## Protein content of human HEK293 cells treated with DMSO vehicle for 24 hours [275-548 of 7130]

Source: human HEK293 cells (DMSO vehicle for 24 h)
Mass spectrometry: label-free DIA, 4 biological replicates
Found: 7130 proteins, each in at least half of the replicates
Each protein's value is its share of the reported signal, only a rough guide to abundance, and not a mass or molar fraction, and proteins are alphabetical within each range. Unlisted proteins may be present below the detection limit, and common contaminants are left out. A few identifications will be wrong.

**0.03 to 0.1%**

| gene name | protein id | name |
| --- | --- | --- |
| ABCE1 | P61221 | ATP-binding cassette sub-family E member 1 |
| ACADM | P11310 | Medium-chain specific acyl-CoA dehydrogenase, mitochondrial |
| ACAT1 | P24752 | Acetyl-CoA acetyltransferase, mitochondrial |
| ACAT2 | Q9BWD1 | Acetyl-CoA acetyltransferase, cytosolic |
| ACOT7 | O00154 | Cytosolic acyl coenzyme A thioester hydrolase |
| ACTN4 | O43707 | Alpha-actinin-4 |
| ACTR2 | P61160 | Actin-related protein 2 |
| ACTR3 | P61158 | Actin-related protein 3 |
| ADH5 | P11766 | Alcohol dehydrogenase class-3 |
| AHSA1 | O95433 | Activator of 90 kDa heat shock protein ATPase homolog 1 |
| ALDH9A1 | P49189 | 4-trimethylaminobutyraldehyde dehydrogenase |
| AMFR | Q9UKV5 | E3 ubiquitin-protein ligase AMFR |
| ANP32E | Q9BTT0 | Acidic leucine-rich nuclear phosphoprotein 32 family member E |
| ANXA4 | P09525 | Annexin A4 |
| AP1B1 | Q10567 | AP-1 complex subunit beta-1 |
| APEX1 | P27695 | DNA repair nuclease/redox regulator APEX1 |
| ARCN1 | P48444 | Coatomer subunit delta |
| ASNS | P08243 | Asparagine synthetase [glutamine-hydrolyzing] |
| ATP1B3 | P54709 | Sodium/potassium-transporting ATPase subunit beta-3 |
| ATP5F1C | P36542 | ATP synthase F(1) complex subunit gamma, mitochondrial |
| ATP5F1D | P30049 | ATP synthase F(1) complex subunit delta, mitochondrial |
| ATP5MK | Q96IX5 | ATP synthase F(0) complex subunit k, mitochondrial |
| ATP5PD | O75947 | ATP synthase peripheral stalk subunit d, mitochondrial |
| ATP5PO | P48047 | ATP synthase peripheral stalk subunit OSCP, mitochondrial |
| BCAP31 | P51572 | B-cell receptor-associated protein 31 |
| BCCIP | Q9P287 | BRCA2 and CDKN1A-interacting protein |
| BCLAF1 | Q9NYF8 | Bcl-2-associated transcription factor 1 |
| BPNT1 | O95861 | 3'(2'),5'-bisphosphate nucleotidase 1 |
| BUB3 | O43684 | Mitotic checkpoint protein BUB3 |
| BZW1 | Q7L1Q6 | eIF5-mimic protein 2 |
| C8orf82 | Q6P1X6 | UPF0598 protein C8orf82 |
| CALM2/CALM3/CALM1 | P0DP24 | Calmodulin-2 |
| CALU | O43852 | Calumenin |
| CAND1 | Q86VP6 | Cullin-associated NEDD8-dissociated protein 1 |
| CAPRIN1 | Q14444 | Caprin-1 |
| CAPZA1 | P52907 | F-actin-capping protein subunit alpha-1 |
| CAPZB | P47756 | F-actin-capping protein subunit beta |
| CBS | P35520 | Cystathionine beta-synthase |
| CCT5 | P48643 | T-complex protein 1 subunit epsilon |
| CHORDC1 | Q9UHD1 | Cysteine and histidine-rich domain-containing protein 1 |
| CIAPIN1 | Q6FI81 | Anamorsin |
| CKAP5 | Q14008 | Cytoskeleton-associated protein 5 |
| CMPK1 | P30085 | UMP-CMP kinase |
| COPG2 | Q9UBF2 | Coatomer subunit gamma-2 |
| COX6C | P09669 | Cytochrome c oxidase subunit 6C |
| CSDE1 | O75534 | Cold shock domain-containing protein E1 |
| CSTB | P04080 | Cystatin-B |
| CTSD | P07339 | Cathepsin D |
| CYB5R3 | P00387 | NADH-cytochrome b5 reductase 3 |
| DDB1 | Q16531 | DNA damage-binding protein 1 |
| DDX17 | Q92841 | Probable ATP-dependent RNA helicase DDX17 |
| DDX3X/DDX3Y | O00571 | ATP-dependent RNA helicase DDX3X |
| DFFA | O00273 | DNA fragmentation factor subunit alpha |
| DHX15 | O43143 | ATP-dependent RNA helicase DHX15 |
| DHX9 | Q08211 | ATP-dependent RNA helicase A |
| DNAJA1 | P31689 | DnaJ homolog subfamily A member 1 |
| DNPH1 | O43598 | 5-hydroxymethyl-dUMP N-hydrolase |
| DUT | P33316 | Deoxyuridine 5'-triphosphate nucleotidohydrolase, mitochondrial |
| ECHS1 | P30084 | Enoyl-CoA hydratase, mitochondrial |
| EEA1 | Q15075 | Early endosome antigen 1 |
| EEF1D | P29692 | Elongation factor 1-delta |
| EIF1AY/EIF1AX | O14602 | Eukaryotic translation initiation factor 1A, Y-chromosomal |
| EIF2S1 | P05198 | Eukaryotic translation initiation factor 2 subunit 1 |
| EIF2S3/EIF2S3B | P41091 | Eukaryotic translation initiation factor 2 subunit 3 |
| EIF3A | Q14152 | Eukaryotic translation initiation factor 3 subunit A |
| EIF3CL/EIF3C | B5ME19 | Eukaryotic translation initiation factor 3 subunit C-like protein |
| EIF3E | P60228 | Eukaryotic translation initiation factor 3 subunit E |
| EIF3F | O00303 | Eukaryotic translation initiation factor 3 subunit F |
| EIF3G | O75821 | Eukaryotic translation initiation factor 3 subunit G |
| EIF3I | Q13347 | Eukaryotic translation initiation factor 3 subunit I |
| EIF4A3 | P38919 | Eukaryotic initiation factor 4A-III |
| EIF4B | P23588 | Eukaryotic translation initiation factor 4B |
| EIF5 | P55010 | Eukaryotic translation initiation factor 5 |
| EIF6 | P56537 | Eukaryotic translation initiation factor 6 |
| ELAVL1 | Q15717 | ELAV-like protein 1 |
| ELP1 | O95163 | Elongator complex protein 1 |
| EMD | P50402 | Emerin |
| ENSA | O43768 | Alpha-endosulfine |
| ETF1 | P62495 | Eukaryotic peptide chain release factor subunit 1 |
| ETFB | P38117 | Electron transfer flavoprotein subunit beta |
| EZR | P15311 | Ezrin |
| FEN1 | P39748 | Flap endonuclease 1 |
| FHL1 | Q13642 | Four and a half LIM domains protein 1 |
| FKBP2 | P26885 | Peptidyl-prolyl cis-trans isomerase FKBP2 |
| GARS1 | P41250 | Glycine--tRNA ligase |
| GNAS | Q5JWF2 | Guanine nucleotide-binding protein G(s) subunit alpha isoforms XLas |
| GNB2/GNB1/GNB3 | P62879 | Guanine nucleotide-binding protein G(I)/G(S)/G(T) subunit beta-2 |
| GRPEL1 | Q9HAV7 | GrpE protein homolog 1, mitochondrial |
| HACD3 | Q9P035 | Very-long-chain (3R)-3-hydroxyacyl-CoA dehydratase 3 |
| HADH | Q16836 | Hydroxyacyl-coenzyme A dehydrogenase, mitochondrial |
| HADHB | P55084 | Trifunctional enzyme subunit beta, mitochondrial |
| HAT1 | O14929 | Histone acetyltransferase type B catalytic subunit |
| HDGF | P51858 | Hepatoma-derived growth factor |
| HMGA1 | P17096 | High mobility group protein HMG-I/HMG-Y |
| HMGB2 | P26583 | High mobility group protein B2 |
| HNRNPAB | Q99729 | Heterogeneous nuclear ribonucleoprotein A/B |
| HNRNPDL | O14979 | Heterogeneous nuclear ribonucleoprotein D-like |
| HNRNPL | P14866 | Heterogeneous nuclear ribonucleoprotein L |
| HSD17B10 | Q99714 | 3-hydroxyacyl-CoA dehydrogenase type-2 |
| HSD17B4 | P51659 | Peroxisomal multifunctional enzyme type 2 |
| HSF1 | Q00613 | Heat shock factor protein 1 |
| HSP90AB4P | Q58FF6 | Putative heat shock protein HSP 90-beta 4 |
| HSPH1 | Q92598 | Heat shock protein 105 kDa |
| IDH1 | O75874 | Isocitrate dehydrogenase [NADP] cytoplasmic |
| IDH3A | P50213 | Isocitrate dehydrogenase [NAD] subunit alpha, mitochondrial |
| ILKAP | Q9H0C8 | Integrin-linked kinase-associated serine/threonine phosphatase 2C |
| IMPDH2 | P12268 | Inosine-5'-monophosphate dehydrogenase 2 |
| IPO5 | O00410 | Importin-5 |
| IPO7 | O95373 | Importin-7 |
| ITPA | Q9BY32 | Inosine triphosphate pyrophosphatase |
| KHDRBS2/KHDRBS1/KHDRBS3 | Q5VWX1 | KH domain-containing, RNA-binding, signal transduction-associated protein 2 |
| KIF1A | Q12756 | Kinesin-like protein KIF1A |
| LBR | Q14739 | Delta(14)-sterol reductase LBR |
| LMAN2 | Q12907 | Vesicular integral-membrane protein VIP36 |
| LRPPRC | P42704 | Leucine-rich PPR motif-containing protein, mitochondrial |
| LTA4H | P09960 | Leukotriene A-4 hydrolase |
| LYPLA1 | O75608 | Acyl-protein thioesterase 1 |
| MACROH2A1 | O75367 | Core histone macro-H2A.1 |
| MAD2L1 | Q13257 | Mitotic spindle assembly checkpoint protein MAD2A |
| MAP1B | P46821 | Microtubule-associated protein 1B |
| MAPRE1 | Q15691 | Microtubule-associated protein RP/EB family member 1 |
| MAT2A | P31153 | S-adenosylmethionine synthase isoform type-2 |
| MATR3 | P43243 | Matrin-3 |
| MCM3 | P25205 | DNA replication licensing factor MCM3 |
| MCM5 | P33992 | DNA replication licensing factor MCM5 |
| MCTS1 | Q9ULC4 | Malignant T-cell-amplified sequence 1 |
| MYDGF | Q969H8 | Myeloid-derived growth factor |
| MYH9 | P35579 | Myosin-9 |
| MYL12A/MYL12B/MYL9 | P19105 | Myosin regulatory light chain 12A |
| NAMPT | P43490 | Nicotinamide phosphoribosyltransferase |
| NAP1L4 | Q99733 | Nucleosome assembly protein 1-like 4 |
| NARS1 | O43776 | Asparagine--tRNA ligase, cytoplasmic |
| NPEPPSL1/NPEPPS | A6NEC2 | Puromycin-sensitive aminopeptidase-like protein |
| NPM3 | O75607 | Nucleoplasmin-3 |
| NUDT5 | Q9UKK9 | ADP-sugar pyrophosphatase |
| NUP93 | Q8N1F7 | Nuclear pore complex protein Nup93 |
| OLA1 | Q9NTK5 | Obg-like ATPase 1 |
| OSBPL8 | Q9BZF1 | Oxysterol-binding protein-related protein 8 |
| OTUB1 | Q96FW1 | Ubiquitin thioesterase OTUB1 |
| PCMT1 | P22061 | Protein-L-isoaspartate(D-aspartate) O-methyltransferase |
| PDCD6IP | Q8WUM4 | Programmed cell death 6-interacting protein |
| PFDN2 | Q9UHV9 | Prefoldin subunit 2 |
| PGRMC1 | O00264 | Membrane-associated progesterone receptor component 1 |
| PIH1D1 | Q9NWS0 | PIH1 domain-containing protein 1 |
| PIN4 | Q9Y237 | Peptidyl-prolyl cis-trans isomerase NIMA-interacting 4 |
| POLD1 | P28340 | DNA polymerase delta catalytic subunit |
| POLR3C | Q9BUI4 | DNA-directed RNA polymerase III subunit RPC3 |
| PPM1G | O15355 | Protein phosphatase 1G |
| PPP1CA/PPP1CB/PPP1CC | P62136 | Serine/threonine-protein phosphatase PP1-alpha catalytic subunit |
| PPP2R1A | P30153 | Serine/threonine-protein phosphatase 2A 65 kDa regulatory subunit A alpha isoform |
| PRDX4 | Q13162 | Peroxiredoxin-4 |
| PRDX5 | P30044 | Peroxiredoxin-5, mitochondrial |
| PRKCSH | P14314 | Glucosidase 2 subunit beta |
| PRKDC | P78527 | DNA-dependent protein kinase catalytic subunit |
| PRMT1 | Q99873 | Protein arginine N-methyltransferase 1 |
| PSMA1 | P25786 | Proteasome subunit alpha type-1 |
| PSMA4 | P25789 | Proteasome subunit alpha type-4 |
| PSMA7 | O14818 | Proteasome subunit alpha type-7 |
| PSMB6 | P28072 | Proteasome subunit beta type-6 |
| PSMD11 | O00231 | 26S proteasome non-ATPase regulatory subunit 11 |
| PSMD8 | P48556 | 26S proteasome non-ATPase regulatory subunit 8 |
| PSME3 | P61289 | Proteasome activator complex subunit 3 |
| PTMS | P20962 | Parathymosin |
| PUF60 | Q9UHX1 | Poly(U)-binding-splicing factor PUF60 |
| PYGB/PYGM/PYGL | P11216 | Glycogen phosphorylase, brain form |
| RAB2A/RAB2B | P61019 | Ras-related protein Rab-2A |
| RAD23B | P54727 | UV excision repair protein RAD23 homolog B |
| RBM14 | Q96PK6 | RNA-binding protein 14 |
| RBM39 | Q14498 | RNA-binding protein 39 |
| RBM8A | Q9Y5S9 | RNA-binding protein 8A |
| RBMX/RBMXL1 | P38159 | RNA-binding motif protein, X chromosome |
| RCC1 | P18754 | Regulator of chromosome condensation |
| RCC2 | Q9P258 | Protein RCC2 |
| RHOA | P61586 | Transforming protein RhoA |
| RPA2 | P15927 | Replication protein A 32 kDa subunit |
| RPL10/RPL10L | P27635 | Large ribosomal subunit protein uL16 |
| RPL10A | P62906 | Large ribosomal subunit protein uL1 |
| RPL12 | P30050 | Large ribosomal subunit protein uL11 |
| RPL13AP3/RPL13A | Q6NVV1 | Putative ribosomal protein uL13-like |
| RPL15 | P61313 | Large ribosomal subunit protein eL15 |
| RPL18 | Q07020 | Large ribosomal subunit protein eL18 |
| RPL19 | P84098 | Large ribosomal subunit protein eL19 |
| RPL21 | P46778 | Large ribosomal subunit protein eL21 |
| RPL23A | P62750 | Large ribosomal subunit protein uL23 |
| RPL3 | P39023 | Large ribosomal subunit protein uL3 |
| RPL30 | P62888 | Large ribosomal subunit protein eL30 |
| RPL34 | P49207 | Large ribosomal subunit protein eL34 |
| RPL36A | P83881 | Large ribosomal subunit protein eL42 |
| RPL4 | P36578 | Large ribosomal subunit protein uL4 |
| RPL6 | Q02878 | Large ribosomal subunit protein eL6 |
| RPL8 | P62917 | Large ribosomal subunit protein uL2 |
| RPL9 | P32969 | Large ribosomal subunit protein uL6 |
| RPLP0 | P05388 | Large ribosomal subunit protein uL10 |
| RPN1 | P04843 | Dolichyl-diphosphooligosaccharide--protein glycosyltransferase subunit 1 |
| RPN2 | P04844 | Dolichyl-diphosphooligosaccharide--protein glycosyltransferase subunit 2 |
| RPS10 | P46783 | Small ribosomal subunit protein eS10 |
| RPS14 | P62263 | Small ribosomal subunit protein uS11 |
| RPS15 | P62841 | Small ribosomal subunit protein uS19 |
| RPS19 | P39019 | Small ribosomal subunit protein eS19 |
| RPS20 | P60866 | Small ribosomal subunit protein uS10 |
| RPS21 | P63220 | Small ribosomal subunit protein eS21 |
| RPS23 | P62266 | Small ribosomal subunit protein uS12 |
| RPS28 | P62857 | Small ribosomal subunit protein eS28 |
| RPS6 | P62753 | Small ribosomal subunit protein eS6 |
| RTCB | Q9Y3I0 | RNA-splicing ligase RtcB homolog |
| RUVBL2 | Q9Y230 | RuvB-like 2 |
| SARNP | P82979 | SAP domain-containing ribonucleoprotein |
| SARS1 | P49591 | Serine--tRNA ligase, cytoplasmic |
| SBDS | Q9Y3A5 | Ribosome maturation protein SBDS |
| SCO1 | O75880 | Protein SCO1 homolog, mitochondrial |
| SEC61A1/SEC61A2 | P61619 | Protein transport protein Sec61 subunit alpha isoform 1 |
| SF3B1 | O75533 | Splicing factor 3B subunit 1 |
| SF3B2 | Q13435 | Splicing factor 3B subunit 2 |
| SF3B6 | Q9Y3B4 | Splicing factor 3B subunit 6 |
| SFXN1 | Q9H9B4 | Sideroflexin-1 |
| SLC1A5 | Q15758 | Neutral amino acid transporter B(0) |
| SLC25A11 | Q02978 | Mitochondrial 2-oxoglutarate/malate carrier protein |
| SLC25A3 | Q00325 | Solute carrier family 25 member 3 |
| SLC25A6 | P12236 | ADP/ATP translocase 3 |
| SLC3A2 | P08195 | Amino acid transporter heavy chain SLC3A2 |
| SMAP | O00193 | Small acidic protein |
| SND1 | Q7KZF4 | Staphylococcal nuclease domain-containing protein 1 |
| SNRNP70 | P08621 | U1 small nuclear ribonucleoprotein 70 kDa |
| SNRPA1 | P09661 | U2 small nuclear ribonucleoprotein A' |
| SNRPD3 | P62318 | Small nuclear ribonucleoprotein Sm D3 |
| SOD2 | P04179 | Superoxide dismutase [Mn], mitochondrial |
| SRP14 | P37108 | Signal recognition particle 14 kDa protein |
| SRP9 | P49458 | Signal recognition particle 9 kDa protein |
| SRPK1 | Q96SB4 | SRSF protein kinase 1 |
| SRRM2 | Q9UQ35 | Serine/arginine repetitive matrix protein 2 |
| SRSF3 | P84103 | Serine/arginine-rich splicing factor 3 |
| SRSF6 | Q13247 | Serine/arginine-rich splicing factor 6 |
| SSR1 | P43307 | Translocon-associated protein subunit alpha |
| SSRP1 | Q08945 | FACT complex subunit SSRP1 |
| STOM | P27105 | Stomatin |
| STOML2 | Q9UJZ1 | Stomatin-like protein 2, mitochondrial |
| STRAP | Q9Y3F4 | Serine-threonine kinase receptor-associated protein |
| STT3A | P46977 | Dolichyl-diphosphooligosaccharide--protein glycosyltransferase subunit STT3A |
| SUGT1 | Q9Y2Z0 | Protein SGT1 homolog |
| SYNCRIP | O60506 | Heterogeneous nuclear ribonucleoprotein Q |
| TARS1/TARS3 | P26639 | Threonine--tRNA ligase 1, cytoplasmic |
| TBCB | Q99426 | Tubulin-folding cofactor B |
| TFAM | Q00059 | Transcription factor A, mitochondrial |
| THOC3 | Q96J01 | THO complex subunit 3 |
| TLN1 | Q9Y490 | Talin-1 |
| TMA7/EXOG | Q9Y2S6 | Translation machinery-associated protein 7 |
| TMED10 | P49755 | Transmembrane emp24 domain-containing protein 10 |
| TMPO | P42166 | Lamina-associated polypeptide 2, isoform alpha |
| TMX1 | Q9H3N1 | Thioredoxin-related transmembrane protein 1 |
| TNPO1 | Q92973 | Transportin-1 |
| TOMM20 | Q15388 | Mitochondrial import receptor subunit TOM20 homolog |
| TPM3 | P06753 | Tropomyosin alpha-3 chain |
| TSPAN3 | O60637 | Tetraspanin-3 |
| TXNDC17 | Q9BRA2 | Thioredoxin domain-containing protein 17 |
| TXNDC5 | Q8NBS9 | Thioredoxin domain-containing protein 5 |
| TXNL1 | O43396 | Thioredoxin-like protein 1 |
| U2SURP | O15042 | U2 snRNP-associated SURP motif-containing protein |
| UBE2I | P63279 | SUMO-conjugating enzyme UBC9 |
| UBE2K | P61086 | Ubiquitin-conjugating enzyme E2 K |
| UBE2L5/UBE2L3 | A0A1B0GUS4 | Ubiquitin-conjugating enzyme E2 L5 |
| UBE2M | P61081 | NEDD8-conjugating enzyme Ubc12 |
| UBE2V2 | Q15819 | Ubiquitin-conjugating enzyme E2 variant 2 |
| UBQLN1 | Q9UMX0 | Ubiquilin-1 |
| UCHL1 | P09936 | Ubiquitin carboxyl-terminal hydrolase isozyme L1 |
| UQCRC1 | P31930 | Cytochrome b-c1 complex subunit 1, mitochondrial |
| UQCRC2 | P22695 | Cytochrome b-c1 complex subunit 2, mitochondrial |
| VAPA | Q9P0L0 | Vesicle-associated membrane protein-associated protein A |
| VAT1 | Q99536 | Synaptic vesicle membrane protein VAT-1 homolog |
| VCP | P55072 | Transitional endoplasmic reticulum ATPase |
| VPS26A | O75436 | Vacuolar protein sorting-associated protein 26A |
| VPS35 | Q96QK1 | Vacuolar protein sorting-associated protein 35 |
| WDR77 | Q9BQA1 | Methylosome protein WDR77 |
| XPO1 | O14980 | Exportin-1 |
| YWHAH | Q04917 | 14-3-3 protein eta |